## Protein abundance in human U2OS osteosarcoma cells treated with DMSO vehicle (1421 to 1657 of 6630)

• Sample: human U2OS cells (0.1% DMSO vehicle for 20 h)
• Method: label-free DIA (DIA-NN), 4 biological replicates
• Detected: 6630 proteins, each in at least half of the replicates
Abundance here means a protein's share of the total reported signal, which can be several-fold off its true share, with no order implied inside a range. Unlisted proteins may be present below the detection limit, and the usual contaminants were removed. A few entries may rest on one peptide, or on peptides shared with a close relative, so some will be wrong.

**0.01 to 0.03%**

| symbol | description |
| --- | --- |
| ABCF3 | ATP-binding cassette sub-family F member 3 |
| ADD1 | Alpha-adducin |
| ADPRS | ADP-ribosylhydrolase ARH3 |
| AFG3L2 | Mitochondrial inner membrane m-AAA protease component AFG3L2 |
| AIP | AH receptor-interacting protein |
| ARFGAP1 | ADP-ribosylation factor GTPase-activating protein 1 |
| ARPC1A | Actin-related protein 2/3 complex subunit 1A |
| ARPIN | Arpin |
| ASF1A | Histone chaperone ASF1A |
| ASMTL | Probable bifunctional dTTP/UTP pyrophosphatase/methyltransferase protein |
| ATRAID | All-trans retinoic acid-induced differentiation factor |
| BAG6 | Large proline-rich protein BAG6 |
| BCL2L1 | Bcl-2-like protein 1 |
| BDH2 | Dehydrogenase/reductase SDR family member 6 |
| BIN1 | Myc box-dependent-interacting protein 1 |
| BLMH | Bleomycin hydrolase |
| BTF3 | Transcription factor BTF3 |
| C11orf68 | UPF0696 protein C11orf68 |
| CANT1 | Soluble calcium-activated nucleotidase 1 |
| CBFB | Core-binding factor subunit beta |
| CCDC6 | Coiled-coil domain-containing protein 6 |
| CD44 | CD44 antigen |
| CDC5L | Cell division cycle 5-like protein |
| CELF1 | CUGBP Elav-like family member 1 |
| CHD4 | Chromodomain-helicase-DNA-binding protein 4 |
| CHLSN | Protein cholesin |
| CHP1 | Calcineurin B homologous protein 1 |
| CISD1 | CDGSH iron-sulfur domain-containing protein 1 |
| CKAP5 | Cytoskeleton-associated protein 5 |
| CLNS1A | Methylosome subunit pICln |
| CLTB | Clathrin light chain B |
| CNOT1 | CCR4-NOT transcription complex subunit 1 |
| COPS4 | COP9 signalosome complex subunit 4 |
| CORO7 | Coronin-7 |
| CSNK2A2 | Casein kinase II subunit alpha' |
| CTSL | Procathepsin L |
| CYB5A | Cytochrome b5 |
| DBNL | Drebrin-like protein |
| DCAF1 | DDB1- and CUL4-associated factor 1 |
| DCK | Deoxycytidine kinase |
| DDB2 | DNA damage-binding protein 2 |
| DDX24 | ATP-dependent RNA helicase DDX24 |
| DDX42 | ATP-dependent RNA helicase DDX42 |
| DFFA | DNA fragmentation factor subunit alpha |
| DHFR | Dihydrofolate reductase |
| DHODH | Dihydroorotate dehydrogenase (quinone), mitochondrial |
| DIABLO | Diablo IAP-binding mitochondrial protein |
| DNMT1 | DNA (cytosine-5)-methyltransferase 1 |
| ECE1 | Endothelin-converting enzyme 1 |
| EDC4 | Enhancer of mRNA-decapping protein 4 |
| EIF2AK4 | eIF-2-alpha kinase GCN2 |
| EMC2 | ER membrane protein complex subunit 2 |
| EML4 | Echinoderm microtubule-associated protein-like 4 |
| ERLEC1 | Endoplasmic reticulum lectin 1 |
| ETHE1 | Persulfide dioxygenase ETHE1, mitochondrial |
| EXOSC3 | Exosome complex component RRP40 |
| EXOSC4 | Exosome complex component RRP41 |
| EXOSC6 | Exosome complex component MTR3 |
| FAF2 | FAS-associated factor 2 |
| FAM91A1 | Protein FAM91A1 |
| FKBP5 | Peptidyl-prolyl cis-trans isomerase FKBP5 |
| FLII | Protein flightless-1 homolog |
| FLYWCH2 | FLYWCH family member 2 |
| FTO | Alpha-ketoglutarate-dependent dioxygenase FTO |
| GATD3 | Glutamine amidotransferase-like class 1 domain-containing protein 3, mitochondrial |
| GCSH | Glycine cleavage system H protein, mitochondrial |
| GIT1 | ARF GTPase-activating protein GIT1 |
| GNAS |  |
| GNG5 | Guanine nucleotide-binding protein G(I)/G(S)/G(O) subunit gamma-5 |
| GNL1 | Guanine nucleotide-binding protein-like 1 |
| GOSR2 | Golgi SNAP receptor complex member 2 |
| GSPT2 | Eukaryotic peptide chain release factor GTP-binding subunit ERF3B |
| GSR | Glutathione reductase, mitochondrial |
| HACD2 | Very-long-chain (3R)-3-hydroxyacyl-CoA dehydratase 2 |
| HDAC6 | Protein deacetylase HDAC6 |
| HDGFL2 | Hepatoma-derived growth factor-related protein 2 |
| HLA-A | HLA class I histocompatibility antigen, A alpha chain |
| HSD17B4 | Peroxisomal multifunctional enzyme type 2 |
| HTATIP2 | Protein HTATIP2 |
| IDE | Insulin-degrading enzyme |
| IFI16 | Gamma-interferon-inducible protein 16 |
| IGBP1 | Immunoglobulin-binding protein 1 |
| INTS1 | Integrator complex subunit 1 |
| ITPA | Inosine triphosphate pyrophosphatase |
| KLC1 | Kinesin light chain 1 |
| KPNA3 | Importin subunit alpha-4 |
| LAMA2 | Laminin subunit alpha-2 |
| LPP | Lipoma-preferred partner |
| LYPLA2 | Acyl-protein thioesterase 2 |
| MAGEB2 | Melanoma-associated antigen B2 |
| MAPK14 | Mitogen-activated protein kinase 14 |
| MAPK8 | Mitogen-activated protein kinase 8 |
| MASTL | Serine/threonine-protein kinase greatwall |
| MED27 | Mediator of RNA polymerase II transcription subunit 27 |
| MFN2 | Mitofusin-2 |
| MMUT | Methylmalonyl-CoA mutase, mitochondrial |
| MRPL42 | Large ribosomal subunit protein mL42 |
| MRPS16 | Small ribosomal subunit protein bS16m |
| MRPS18B | Small ribosomal subunit protein mS40 |
| MRPS2 | Small ribosomal subunit protein uS2m |
| MRTO4 | mRNA turnover protein 4 homolog |
| MTHFD1L | Monofunctional C1-tetrahydrofolate synthase, mitochondrial |
| MYOF | Myoferlin |
| NAE1 | NEDD8-activating enzyme E1 regulatory subunit |
| NCAM1 | Neural cell adhesion molecule 1 |
| NCLN | BOS complex subunit NCLN |
| NDRG3 | Protein NDRG3 |
| NDUFA7 | NADH dehydrogenase [ubiquinone] 1 alpha subcomplex subunit 7 |
| NDUFA8 | NADH dehydrogenase [ubiquinone] 1 alpha subcomplex subunit 8 |
| NIPSNAP1 | Protein NipSnap homolog 1 |
| NLN | Neurolysin, mitochondrial |
| NOSIP | Nitric oxide synthase-interacting protein |
| NT5DC1 | 5'-nucleotidase domain-containing protein 1 |
| NUBP1 | Cytosolic Fe-S cluster assembly factor NUBP1 |
| NUDCD1 | NudC domain-containing protein 1 |
| NUDT1 | Oxidized purine nucleoside triphosphate hydrolase |
| NUP133 | Nuclear pore complex protein Nup133 |
| NUP214 | Nuclear pore complex protein Nup214 |
| NUP54 | Nucleoporin p54 |
| NUP58 | Nucleoporin p58/p45 |
| NUP85 | Nuclear pore complex protein Nup85 |
| NUP98 | Nuclear pore complex protein Nup98-Nup96 |
| NUSAP1 | Nucleolar and spindle-associated protein 1 |
| OARD1 | ADP-ribose glycohydrolase OARD1 |
| OPA1 | Dynamin-like GTPase OPA1, mitochondrial |
| PACSIN2 | Protein kinase C and casein kinase substrate in neurons protein 2 |
| PAFAH1B1 | Platelet-activating factor acetylhydrolase IB subunit beta |
| PAM | Peptidyl-glycine alpha-amidating monooxygenase |
| PAPSS2 | Bifunctional 3'-phosphoadenosine 5'-phosphosulfate synthase 2 |
| PBDC1 | Protein PBDC1 |
| PBRM1 | Protein polybromo-1 |
| PCK2 | Phosphoenolpyruvate carboxykinase [GTP], mitochondrial |
| PCLAF | PCNA-associated factor |
| PDCL3 | Phosducin-like protein 3 |
| PDLIM5 | PDZ and LIM domain protein 5 |
| PDS5A | Sister chromatid cohesion protein PDS5 homolog A |
| PFKM | ATP-dependent 6-phosphofructokinase, muscle type |
| PGAM5 | Serine/threonine-protein phosphatase PGAM5, mitochondrial |
| PGLS | 6-phosphogluconolactonase |
| PI4K2A | Phosphatidylinositol 4-kinase type 2-alpha |
| PICALM | Phosphatidylinositol-binding clathrin assembly protein |
| PITHD1 | PITH domain-containing protein 1 |
| PLAT | Tissue-type plasminogen activator |
| PLIN2 | Perilipin-2 |
| PLOD2 | Procollagen-lysine,2-oxoglutarate 5-dioxygenase 2 |
| PMVK | Phosphomevalonate kinase |
| PODXL | Podocalyxin |
| POLR1C | DNA-directed RNA polymerases I and III subunit RPAC1 |
| POLR2E | DNA-directed RNA polymerases I, II, and III subunit RPABC1 |
| PPAT | Amidophosphoribosyltransferase |
| PPM1A | Protein phosphatase 1A |
| PPP1CC | Serine/threonine-protein phosphatase PP1-gamma catalytic subunit |
| PPP1R13L | RelA-associated inhibitor |
| PPP1R14B | Protein phosphatase 1 regulatory subunit 14B |
| PPP1R18 | Phostensin |
| PPP2CA | Serine/threonine-protein phosphatase 2A catalytic subunit alpha isoform |
| PPP2R2A | Serine/threonine-protein phosphatase 2A 55 kDa regulatory subunit B alpha isoform |
| PPP4C | Serine/threonine-protein phosphatase 4 catalytic subunit |
| PRPF40A | Pre-mRNA-processing factor 40 homolog A |
| PRPS1 | Ribose-phosphate pyrophosphokinase 1 |
| PSIP1 | PC4 and SFRS1-interacting protein |
| PSMD9 | 26S proteasome non-ATPase regulatory subunit 9 |
| PSME3 | Proteasome activator complex subunit 3 |
| PSPH | Phosphoserine phosphatase |
| PTBP3 | Polypyrimidine tract-binding protein 3 |
| PTGES2 | Prostaglandin E synthase 2 |
| PTPN11 | Tyrosine-protein phosphatase non-receptor type 11 |
| RAB34 |  |
| RAB5A | Ras-related protein Rab-5A |
| RAB6A | Ras-related protein Rab-6A |
| RABL6 | Rab-like protein 6 |
| RBBP7 | Histone-binding protein RBBP7 |
| RBM17 | Splicing factor 45 |
| RDH11 | Retinol dehydrogenase 11 |
| RFC3 | Replication factor C subunit 3 |
| RIC8A | Chaperone Ric-8A |
| RINT1 | RAD50-interacting protein 1 |
| RMDN1 | Regulator of microtubule dynamics protein 1 |
| RPL26 | Large ribosomal subunit protein uL24 |
| RPL37 | Large ribosomal subunit protein eL37 |
| RPL37A | Large ribosomal subunit protein eL43 |
| S100A4 | Protein S100-A4 |
| SAR1B | Small COPII coat GTPase SAR1B |
| SBF1 | Myotubularin-related protein 5 |
| SEC11A | Signal peptidase complex catalytic subunit SEC11A |
| SEC23A | Protein transport protein Sec23A |
| SEC62 | Translocation protein SEC62 |
| SEPTIN10 | Septin-10 |
| SF3B4 | Splicing factor 3B subunit 4 |
| SFXN3 | Sideroflexin-3 |
| SIGMAR1 | Sigma non-opioid intracellular receptor 1 |
| SIN3A | Paired amphipathic helix protein Sin3a |
| SLC16A1 | Monocarboxylate transporter 1 |
| SLC25A24 | Mitochondrial adenyl nucleotide antiporter SLC25A24 |
| SMCHD1 | Structural maintenance of chromosomes flexible hinge domain-containing protein 1 |
| SNU13 | NHP2-like protein 1 |
| SPTLC1 | Serine palmitoyltransferase 1 |
| SRPRA | Signal recognition particle receptor subunit alpha |
| SRSF11 | Serine/arginine-rich splicing factor 11 |
| STAU1 | Double-stranded RNA-binding protein Staufen homolog 1 |
| STEAP3 | Metalloreductase STEAP3 |
| STK24 | Serine/threonine-protein kinase 24 |
| STX7 | Syntaxin-7 |
| SUCLA2 | Succinate--CoA ligase [ADP-forming] subunit beta, mitochondrial |
| SWAP70 | Switch-associated protein 70 |
| SYPL1 | Synaptophysin-like protein 1 |
| TATDN1 | Deoxyribonuclease TATDN1 |
| TBCD | Tubulin-specific chaperone D |
| TCERG1 | Transcription elongation regulator 1 |
| TCF25 | Ribosome quality control complex subunit TCF25 |
| TIGAR | Fructose-2,6-bisphosphatase TIGAR |
| TIMP1 | Metalloproteinase inhibitor 1 |
| TJP1 | Tight junction protein 1 |
| TMED7 | Transmembrane emp24 domain-containing protein 7 |
| TNKS1BP1 | 182 kDa tankyrase-1-binding protein |
| TRA2B | Transformer-2 protein homolog beta |
| TSFM | Elongation factor Ts, mitochondrial |
| TSPO |  |
| TSPYL5 | Testis-specific Y-encoded-like protein 5 |
| TUBAL3 | Tubulin alpha chain-like 3 |
| TXNRD2 | Thioredoxin reductase 2, mitochondrial |
| UBE2C | Ubiquitin-conjugating enzyme E2 C |
| UBE2D1 | Ubiquitin-conjugating enzyme E2 D1 |
| UFC1 | Ubiquitin-fold modifier-conjugating enzyme 1 |
| UFL1 | E3 UFM1-protein ligase 1 |
| UNC45A | Protein unc-45 homolog A |
| UPF1 | Regulator of nonsense transcripts 1 |
| UPP1 | Uridine phosphorylase 1 |
| UQCRH | Cytochrome b-c1 complex subunit 6, mitochondrial |
| USP10 | Ubiquitin carboxyl-terminal hydrolase 10 |
| VPS36 | Vacuolar protein-sorting-associated protein 36 |
| VPS4B | Vacuolar protein sorting-associated protein 4B |
| WARS1 | Tryptophan--tRNA ligase, cytoplasmic |
| XPNPEP1 | Xaa-Pro aminopeptidase 1 |
| ZC2HC1A | Zinc finger C2HC domain-containing protein 1A |
| ZNF428 | Zinc finger protein 428 |
| ZNF706 | Zinc finger protein 706 |